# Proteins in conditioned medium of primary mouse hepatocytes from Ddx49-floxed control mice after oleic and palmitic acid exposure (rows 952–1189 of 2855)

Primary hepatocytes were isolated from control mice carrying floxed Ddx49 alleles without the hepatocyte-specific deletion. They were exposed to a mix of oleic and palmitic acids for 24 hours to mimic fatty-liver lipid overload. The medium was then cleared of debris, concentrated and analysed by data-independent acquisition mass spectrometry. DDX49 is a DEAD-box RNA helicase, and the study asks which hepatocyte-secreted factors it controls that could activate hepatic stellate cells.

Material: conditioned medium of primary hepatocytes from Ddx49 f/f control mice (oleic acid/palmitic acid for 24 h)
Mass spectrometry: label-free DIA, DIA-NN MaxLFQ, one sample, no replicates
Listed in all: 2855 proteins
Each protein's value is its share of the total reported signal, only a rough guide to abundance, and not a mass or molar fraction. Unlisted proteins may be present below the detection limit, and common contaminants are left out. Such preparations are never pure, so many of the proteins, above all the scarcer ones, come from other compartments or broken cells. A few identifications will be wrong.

symbol	description	abundance (ppm)	usual location
Mrpl41	Large ribosomal subunit protein mL41	79	mitochondrion
Sult2a8	Sulfotransferase 2A8	79	cytoplasm and cytosol
Cryz	Quinone oxidoreductase	79	cytoplasm
Bpnt1	3'(2'),5'-bisphosphate nucleotidase 1	78	
Btf3l4	Transcription factor BTF3 homolog 4	78	
Iqgap2	Ras GTPase-activating-like protein IQGAP2	78	
Aimp1	Aminoacyl tRNA synthase complex-interacting multifunctional protein 1	78	nucleus and cytoplasm
Lipa	Lysosomal acid lipase/cholesteryl ester hydrolase	77	lysosome
Sfn	14-3-3 protein sigma	77	cytoplasm and nucleus
Col4a2	Collagen alpha-2(IV) chain	77	secreted and extracellular space
Rpl11	Large ribosomal subunit protein uL5	77	nucleus and nucleolus
Fbl	rRNA 2'-O-methyltransferase fibrillarin	77	nucleus and nucleolus
Ppid	Peptidyl-prolyl cis-trans isomerase D	77	cytoplasm and nucleus
Nomo1	BOS complex subunit NOMO1	76	endoplasmic reticulum
Usp14	Ubiquitin carboxyl-terminal hydrolase 14	76	cytoplasm and cell membrane
Atp6v1d	V-type proton ATPase subunit D	76	membrane and cytoplasmic vesicle
Dcps	m7GpppX diphosphatase	76	cytoplasm and nucleus
Gars1	Glycine--tRNA ligase	76	cytoplasm and mitochondrion
Sdf2l1	Stromal cell-derived factor 2-like protein 1	76	endoplasmic reticulum
Urah	5-hydroxyisourate hydrolase	76	peroxisome
Ero1a	ERO1-like protein alpha	76	endoplasmic reticulum and Golgi
Ttpa	Alpha-tocopherol transfer protein	76	cytoplasm
Apoa5	Apolipoprotein A-V	76	secreted and early endosome
Psmc2	26S proteasome regulatory subunit 7	75	cytoplasm
Matr3	Matrin-3	75	nucleus
Hprt1	Hypoxanthine-guanine phosphoribosyltransferase	75	cytoplasm
Phb1	Prohibitin 1	75	mitochondrion and nucleus
Dsg2	Desmoglein-2	75	cell membrane and cell junction
Treh	Trehalase	74	cell membrane
Ap2a2	AP-2 complex subunit alpha-2	74	cell membrane and membrane
Pdap1	28 kDa heat- and acid-stable phosphoprotein	74	
Psmc5	26S proteasome regulatory subunit 8	74	cytoplasm and nucleus
Mcee	Methylmalonyl-CoA epimerase, mitochondrial	74	mitochondrion
Acadm	Medium-chain specific acyl-CoA dehydrogenase, mitochondrial	74	mitochondrion
Tuba1a/Tuba1c	Tubulin alpha-1A chain	74	cytoplasm and cytoskeleton
Cdc37	Hsp90 co-chaperone Cdc37	73	cytoplasm
C1qbp	Complement component 1 Q subcomponent-binding protein, mitochondrial	73	mitochondrion and nucleus
Hars1	Histidine--tRNA ligase, cytoplasmic	73	cytoplasm
Lect2	Leukocyte cell-derived chemotaxin-2	72	secreted
Mlec	Malectin	72	endoplasmic reticulum
Slc25a5	ADP/ATP translocase 2	72	mitochondrion and membrane
Rps16	Small ribosomal subunit protein uS9	72	cytoplasm and nucleus
Cnbp	CCHC-type zinc finger nucleic acid binding protein	72	nucleus and cytoplasm
Igf1	Insulin-like growth factor 1	72	secreted
Ang	Angiogenin	71	secreted and nucleus
Rpl9	Large ribosomal subunit protein uL6	71	cytoplasm
Mrps31	Small ribosomal subunit protein mS31	71	mitochondrion
Bsdc1	BSD domain-containing protein 1	71	
Rad23a/Rad23b	UV excision repair protein RAD23 homolog A	71	nucleus
Slco2b1	Solute carrier organic anion transporter family member 2B1	71	cell membrane and basal cell membrane
Gnpda1	Glucosamine-6-phosphate deaminase 1	71	cytoplasm
Mtrex	Exosome RNA helicase MTR4	70	nucleus and nucleoplasm
Nfkbiz	NF-kappa-B inhibitor zeta	70	nucleus
Arcn1	Coatomer subunit delta	70	cytoplasm and Golgi
Tln1	Talin-1	70	cell projection and ruffle membrane
Pla2g15	Lysosomal phospholipase A and acyltransferase	70	secreted and lysosome
Rab7a	Ras-related protein Rab-7a	70	cytoplasmic vesicle and phagosome membrane
Hexb	Beta-hexosaminidase subunit beta	69	lysosome and cytoplasmic vesicle
Pam16	Mitochondrial import inner membrane translocase subunit TIM16	69	mitochondrion
Ndufv1	NADH dehydrogenase [ubiquinone] flavoprotein 1, mitochondrial	69	mitochondrion
Sarnp	SAP domain-containing ribonucleoprotein	69	nucleus
Gstm2	Glutathione S-transferase Mu 2	69	cytoplasm
Tdrd1	Tudor domain-containing protein 1	69	cytoplasm
Mapk1	Mitogen-activated protein kinase 1	69	cytoplasm and cytoskeleton
Rtkn2	Rhotekin-2	68	
Os9	Protein OS-9	68	endoplasmic reticulum
Sdhb	Succinate dehydrogenase [ubiquinone] iron-sulfur subunit, mitochondrial	68	mitochondrion
Srprb	Signal recognition particle receptor subunit beta	68	endoplasmic reticulum
Mavs	Mitochondrial antiviral-signaling protein	68	mitochondrion and peroxisome
Rhoa	Transforming protein RhoA	68	cell membrane and cytoplasm
Eif2s3x/Eif2s3y	Eukaryotic translation initiation factor 2 subunit 3, X-linked	68	cytoplasm and cytosol
Ywhab	14-3-3 protein beta/alpha	68	cytoplasm and melanosome
Mug2	Murinoglobulin-2	68	secreted
Arhgef16	Rho guanine nucleotide exchange factor 16	68	cytoplasm
Qpct	Glutaminyl-peptide cyclotransferase	68	secreted
Appl2	DCC-interacting protein 13-beta	68	early endosome membrane and nucleus
Brca2	Breast cancer type 2 susceptibility protein homolog	67	nucleus and cytoplasm
Ttn	Titin	67	cytoplasm and nucleus
Eif1/Eif1b	Eukaryotic translation initiation factor 1	67	cytoplasm
Rps11	Small ribosomal subunit protein uS17	67	cytoplasm and nucleus
Abcf1	ATP-binding cassette sub-family F member 1	67	cytoplasm and nucleus
Glb1	Beta-galactosidase	67	lysosome
Ppcs	Phosphopantothenate--cysteine ligase	67	
Fst	Follistatin	67	secreted and nucleus
U2surp	U2 snRNP-associated SURP motif-containing protein	67	nucleus
Serpina3m	Serine protease inhibitor A3M	67	secreted
Eif3f	Eukaryotic translation initiation factor 3 subunit F	66	cytoplasm
Eif4a2/Eif4a1	Eukaryotic initiation factor 4A-II	66	
Cluh	Clustered mitochondria protein homolog	66	cytoplasm and cytoplasmic granule
Psmc3	26S proteasome regulatory subunit 6A	66	cytoplasm and nucleus
Atp6v1e1	V-type proton ATPase subunit E 1	66	apical cell membrane and cytoplasmic vesicle
Ifi30	Gamma-interferon-inducible lysosomal thiol reductase	66	secreted and lysosome
Snu13	NHP2-like protein 1	65	nucleus and nucleolus
Srsf5	Serine/arginine-rich splicing factor 5	65	nucleus
Cfl2	Cofilin-2	65	nucleus and cytoplasm
Pacsin2	Protein kinase C and casein kinase substrate in neurons protein 2	65	cytoplasm and cytoskeleton
Rps15a	Small ribosomal subunit protein uS8	65	cytoplasm and nucleus
Gfus	GDP-L-fucose synthase	65	
Rab21	Ras-related protein Rab-21	65	endoplasmic reticulum and Golgi
Gclm	Glutamate--cysteine ligase regulatory subunit	64	
Tubb4b/Tubb5/Tubb2a/…	Tubulin beta-4B chain	64	cytoplasm and cytoskeleton
Bdp1	Transcription factor TFIIIB component B'' homolog	64	nucleus
Metap2	Methionine aminopeptidase 2	64	cytoplasm
Uso1	General vesicular transport factor p115	64	cytoplasm and cytosol
Eif3l	Eukaryotic translation initiation factor 3 subunit L	64	cytoplasm
Cs	Citrate synthase, mitochondrial	64	mitochondrion
Oaf	Out at first protein homolog	64	
Timm50	Mitochondrial import inner membrane translocase subunit TIM50	64	mitochondrion
Rtcb	RNA-splicing ligase RtcB homolog	64	nucleus and cytoplasm
Shpk	Sedoheptulokinase	63	cytoplasm
Mettl26	Methyltransferase-like 26	63	
Etf1	Eukaryotic peptide chain release factor subunit 1	63	cytoplasm
Eif3h	Eukaryotic translation initiation factor 3 subunit H	63	cytoplasm
Met	Hepatocyte growth factor receptor	63	membrane
Chchd1	Small ribosomal subunit protein mS37	63	mitochondrion and nucleus
Echdc3	Enoyl-CoA hydratase domain-containing protein 3, mitochondrial	63	mitochondrion
Ap1m1	AP-1 complex subunit mu-1	63	Golgi and cytoplasmic vesicle
Bcap31	B-cell receptor-associated protein 31	62	endoplasmic reticulum
Myo18a	Unconventional myosin-XVIIIa	62	Golgi and cytoplasm
Cpt1b	Carnitine O-palmitoyltransferase 1, muscle isoform	62	mitochondrion
Arpc3	Actin-related protein 2/3 complex subunit 3	62	cytoplasm and cytoskeleton
Gstm4	Glutathione S-transferase Mu 4	62	cytoplasm
Ube2v1/Ube2v2	Ubiquitin-conjugating enzyme E2 variant 1	62	nucleus
Anp32b	Acidic leucine-rich nuclear phosphoprotein 32 family member B	62	nucleus
Yars1	Tyrosine--tRNA ligase, cytoplasmic	62	cytoplasm and nucleus
Eogt	EGF domain-specific O-linked N-acetylglucosamine transferase	62	endoplasmic reticulum
Mmut	Methylmalonyl-CoA mutase, mitochondrial	62	mitochondrion and cytoplasm
Ptprk	Receptor-type tyrosine-protein phosphatase kappa	61	membrane
Ddi2	Protein DDI1 homolog 2	61	cytoplasm and cytosol
Eloc	Elongin-C	61	nucleus
Crkl	Crk-like protein	61	
Snrpd1	Small nuclear ribonucleoprotein Sm D1	61	cytoplasm and cytosol
Fus	RNA-binding protein FUS	60	nucleus
Arpc5	Actin-related protein 2/3 complex subunit 5	60	cytoplasm and cytoskeleton
Pcbd2	Pterin-4-alpha-carbinolamine dehydratase 2	60	
Htra2	Serine protease HTRA2, mitochondrial	60	mitochondrion
Isoc1	Isochorismatase domain-containing protein 1	60	
Lamp1	Lysosome-associated membrane glycoprotein 1	60	lysosome and endosome membrane
Atp6v1g1	V-type proton ATPase subunit G 1	60	apical cell membrane
Pdcd5	Programmed cell death protein 5	59	
Tjp1	Tight junction protein 1	59	cell membrane and cell junction
Hexa	Beta-hexosaminidase subunit alpha	59	lysosome
Ugt1a1	UDP-glucuronosyltransferase 1A1	59	endoplasmic reticulum
Vps35	Vacuolar protein sorting-associated protein 35	59	cytoplasm and membrane
Sdc1	Syndecan-1	59	membrane and secreted
Pon3	Serum paraoxonase/lactonase 3	58	secreted and extracellular space
Tpm4	Tropomyosin alpha-4 chain	58	cytoplasm and cytoskeleton
Rbp1	Retinol-binding protein 1	58	cytoplasm and lipid droplet
Col2a1	Collagen alpha-1(II) chain	58	secreted and extracellular space
Ewsr1	RNA-binding protein EWS	58	nucleus and cytoplasm
Pdlim5	PDZ and LIM domain protein 5	58	postsynaptic density and presynapse
Klkb1	Plasma kallikrein	58	secreted
Ube2i	SUMO-conjugating enzyme UBC9	57	nucleus and cytoplasm
Prep	Prolyl endopeptidase	57	cytoplasm
Wdr11	WD repeat-containing protein 11	57	cytoplasm and cytoskeleton
Jak2	Tyrosine-protein kinase JAK2	57	endomembrane system and cytoplasm
Col12a1	Collagen alpha-1(XII) chain	57	secreted and extracellular space
Txnl1	Thioredoxin-like protein 1	57	cytoplasm and nucleus
Pcbp2	Poly(rC)-binding protein 2	57	nucleus and cytoplasm
Fahd2a	Oxaloacetate tautomerase Fahd2a, mitochondrial	56	mitochondrion
Snrpb/Snrpn	Small nuclear ribonucleoprotein-associated protein B	56	cytoplasm and cytosol
F7	Coagulation factor VII	56	secreted
Birc6	Dual E2 ubiquitin-conjugating enzyme/E3 ubiquitin-protein ligase BIRC6	56	Golgi and endosome
Safb/Safb2	Scaffold attachment factor B1	56	nucleus
Sdf4	45 kDa calcium-binding protein	56	Golgi
Cxcl16	C-X-C motif chemokine 16	56	membrane
Capza2	F-actin-capping protein subunit alpha-2	56	
Lamp2	Lysosome-associated membrane glycoprotein 2	56	lysosome and endosome membrane
Hnrnpul2	Heterogeneous nuclear ribonucleoprotein U-like protein 2	56	nucleus
Timm17b	Mitochondrial import inner membrane translocase subunit Tim17-B	56	mitochondrion
Saa2	Serum amyloid A-2 protein	55	secreted
Tpp1	Tripeptidyl-peptidase 1	55	lysosome and melanosome
Pfdn2	Prefoldin subunit 2	55	nucleus and cytoplasm
Myl3	Myosin light chain 3	55	
Hsdl2	Hydroxysteroid dehydrogenase-like protein 2	55	peroxisome and mitochondrion
Gns	N-acetylglucosamine-6-sulfatase	55	lysosome
Pm20d1	N-fatty-acyl-amino acid synthase/hydrolase PM20D1	55	secreted
Kmo	Kynurenine 3-monooxygenase	55	mitochondrion
Eif4h	Eukaryotic translation initiation factor 4H	55	cytoplasm and perinuclear region
Dkc1	H/ACA ribonucleoprotein complex subunit DKC1	55	nucleus and nucleolus
Nop56	Nucleolar protein 56	54	nucleus and nucleolus
Ap2m1	AP-2 complex subunit mu	54	cell membrane and membrane
Klhl40	Kelch-like protein 40	54	cytoplasm and myofibril
Mrpl40	Large ribosomal subunit protein mL40	54	mitochondrion
Letm1	Mitochondrial proton/calcium exchanger protein	54	mitochondrion
Psmc1	26S proteasome regulatory subunit 4	53	cytoplasm and nucleus
Atp6ap2	Renin receptor	53	endoplasmic reticulum and lysosome
Psmb5	Proteasome subunit beta type-5	53	cytoplasm and nucleus
Acyp1	Acylphosphatase-1	53	
Cope	Coatomer subunit epsilon	53	cytoplasm and Golgi
Eif3i	Eukaryotic translation initiation factor 3 subunit I	53	cytoplasm
Psmd7	26S proteasome non-ATPase regulatory subunit 7	53	
Ecm1	Extracellular matrix protein 1	53	secreted and extracellular space
RTRAF	RNA transcription, translation and transport factor protein	52	nucleus and cytoplasm
Fdx2	Ferredoxin-2, mitochondrial	52	mitochondrion
Tstd3	Thiosulfate sulfurtransferase/rhodanese-like domain-containing protein 3	52	
Eftud2	116 kDa U5 small nuclear ribonucleoprotein component	52	nucleus
Cadm1	Cell adhesion molecule 1	52	cell membrane and synaptic cell membrane
Nolc1	Nucleolar and coiled-body phosphoprotein 1	52	nucleus and nucleolus
Stx7	Syntaxin-7	52	early endosome membrane
St6gal1	Beta-galactoside alpha-2,6-sialyltransferase 1	52	Golgi and secreted
Dnah3	Dynein axonemal heavy chain 3	51	cytoplasm and cytoskeleton
Apoo	MICOS complex subunit Mic26	51	mitochondrion and endoplasmic reticulum
Tpt1	Translationally-controlled tumor protein	51	cytoplasm
Ddx5	Probable ATP-dependent RNA helicase DDX5	51	nucleus and nucleolus
Igf2r	Cation-independent mannose-6-phosphate receptor	51	Golgi and endosome membrane
Gstm3	Glutathione S-transferase Mu 3	51	cytoplasm
Lrpap1	Alpha-2-macroglobulin receptor-associated protein	51	rough endoplasmic reticulum lumen and endoplasmic reticulum
Afg2a	ATPase family gene 2 protein homolog A	51	cytoplasm and mitochondrion
Gamt	Guanidinoacetate N-methyltransferase	51	cell projection and microvillus
Ppp2r1a	Serine/threonine-protein phosphatase 2A 65 kDa regulatory subunit A alpha isoform	51	cytoplasm and nucleus
Rps23	Small ribosomal subunit protein uS12	51	cytoplasm and cytosol
Adhfe1	Hydroxyacid-oxoacid transhydrogenase, mitochondrial	51	mitochondrion
Epg5	Ectopic P granules protein 5 homolog	50	cytoplasm and perinuclear region
Senp7	Sentrin-specific protease 7	50	cytoplasm
Xpnpep3	Xaa-Pro aminopeptidase 3	50	mitochondrion and cytoplasm
Rbbp4	Histone-binding protein RBBP4	50	nucleus and chromosome
Psip1	PC4 and SFRS1-interacting protein	50	nucleus
Uchl3	Ubiquitin carboxyl-terminal hydrolase isozyme L3	50	cytoplasm
Psmd12	26S proteasome non-ATPase regulatory subunit 12	50	
Psmd13	26S proteasome non-ATPase regulatory subunit 13	50	
Picalm	Phosphatidylinositol-binding clathrin assembly protein	50	cell membrane and membrane
Dnajb9	DnaJ homolog subfamily B member 9	50	endoplasmic reticulum
Wdr46	WD repeat-containing protein 46	50	nucleus and nucleolus
Acads	Short-chain specific acyl-CoA dehydrogenase, mitochondrial	50	mitochondrion
Acadvl	Very long-chain specific acyl-CoA dehydrogenase, mitochondrial	49	mitochondrion
Enpp2	Autotaxin	49	secreted
Fbxo27	F-box only protein 27	49	
Snrnp200	U5 small nuclear ribonucleoprotein 200 kDa helicase	49	nucleus
Psmb8	Proteasome subunit beta type-8	49	cytoplasm and nucleus
Coq5	2-methoxy-6-polyprenyl-1,4-benzoquinol methylase, mitochondrial	49	mitochondrion
Gcdh	Glutaryl-CoA dehydrogenase, mitochondrial	49	mitochondrion
Trim28	Transcription intermediary factor 1-beta	48	nucleus
Ugt2b17	UDP-glucuronosyltransferase 2B17	48	endoplasmic reticulum
Pgam2/Pgam1	Phosphoglycerate mutase 2	48	
Mien1	Migration and invasion enhancer 1	48	cytoplasm and cytosol
Lbp	Lipopolysaccharide-binding protein	48	secreted and cytoplasmic granule membrane
Cct4	T-complex protein 1 subunit delta	48	cytoplasm and melanosome